Title: polyribonucleotide nucleotidyltransferase (Pnpt1) in Rattus norvegicus [G3V6G7]

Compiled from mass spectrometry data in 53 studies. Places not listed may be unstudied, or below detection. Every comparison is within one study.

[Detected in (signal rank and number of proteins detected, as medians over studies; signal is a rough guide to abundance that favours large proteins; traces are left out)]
R28 cells: #330 of 4200 (1 study)
Sertoli cells: #490 of 4400 (1 study)
left ventricle: #620 of 5400 (1 study)
right ventricle: #680 of 5300 (1 study)
spermatocytes: #790 of 4300 (1 study)
right atrium: #990 of 5700 (1 study)
left atrium: #1000 of 5600 (1 study)
neurointermediate lobe of pituitary: #1200 of 7400 (2 studies, 1000 to 1300)
heart left ventricle: #790 of 3300 (4 studies, 380 to 1200)
primitive heart tube: #1200 of 7100 (1 study)
heart primordium: #1400 of 7200 (1 study)
heart: #1100 of 4300 (8 studies, middle half 790 to 1400)
kidney tubules: #1300 of 5900 (1 study)
atrial cardiomyocytes: #1300 of 4400 (1 study)
glomerulus: #1600 of 6200 (1 study)
liver: #1200 of 3700 (7 studies, 440 to 1900)
medial prefrontal cortex: #1400 of 4500 (1 study)
spermatids: #1400 of 4200 (1 study)
kidney: #1700 of 6200 (4 studies, 1200 to 1800)
INS-1 cells: #1600 of 5000 (1 study)
INS-1E cells: #1900 of 6300 (2 studies, 1600 to 2300)
frontal cortex: #1900 of 5800 (2 studies, 1600 to 2200)
hippocampus: #1900 of 5600 (5 studies, 1800 to 2800)
neocortex: #1900 of 3300 (1 study)
prostate: #2000 of 3900 (1 study)
NR8383 cells: #2600 of 6000 (1 study)
nucleus accumbens: #2700 of 5900 (2 studies, 1800 to 3600)
cultured neuronal cells: #2900 of 6300 (1 study)
medial amygdala: #2600 of 4500 (1 study)
bone marrow mesenchymal stromal cells: #3500 of 7300 (1 study)
cerebellar white matter: #2900 of 4900 (1 study)
submandibular gland: #2800 of 4700 (1 study)
thymus: #2600 of 3800 (1 study)
cerebellum molecular layer: #3100 of 5100 (1 study)
trigeminal ganglion: #3100 of 4800 (1 study)
spinal cord: #3700 of 6700 (2 studies, 3600 to 3700)

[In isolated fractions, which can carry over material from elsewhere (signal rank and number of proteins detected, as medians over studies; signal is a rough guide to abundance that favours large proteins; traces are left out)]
right ventricle, mitochondria: #300 of 2500 (1 study)
INS-1E cells, membranes: #1100 of 9300 (1 study)
frontal cortex, synaptosomes: #1200 of 6700 (1 study)

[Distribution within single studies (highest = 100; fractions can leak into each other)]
left ventricle 100, right ventricle 83, left atrium 40, right atrium 40
kidney 100, skeletal muscle 29, testis 25, lung 19
angiotumoroids 100, tumor cell spheroids 64, microvascular fragment spheroids 37
fractions of INS-1E cells: membranes 100, whole 40, nucleus 17, cytoplasm 2

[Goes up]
angiotumoroids of primary rat breast tumor cells co-cultured with adipose-derived microvascular fragments in low-attachment culture vs spheroids of primary rat breast tumor cells grown in low-attachment culture | angiotumoroid (tumor cells plus microvascular fragments) vs tumor cell spheroid | 1.5x (n=4)
angiotumoroids of primary rat breast tumor cells co-cultured with adipose-derived microvascular fragments in low-attachment culture vs spheroids of rat adipose-derived microvascular fragments grown in low-attachment culture | angiotumoroid (tumor cells plus microvascular fragments) vs microvascular fragment spheroid | 2.6x (n=4)

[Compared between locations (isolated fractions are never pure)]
Rattus norvegicus INS-1E cells | cytoplasm vs total lysate | 24x lower (n=3)
Rattus norvegicus INS-1E cells | membrane fraction vs total lysate | 2x higher (n=3)
Rattus norvegicus INS-1E cells | nucleus vs total lysate | 2.4x lower (n=3)
heart tissue of rats | left atrium vs left ventricle | 2.3x lower (n=3)
Rattus norvegicus | lung vs kidney | 5.6x lower (n=4)
heart tissue of rats | right atrium vs right ventricle | 1.9x lower (n=3)
Rattus norvegicus | leg muscle vs kidney | 3.2x lower (n=4)
Rattus norvegicus | testis vs kidney | 3.9x lower (n=4)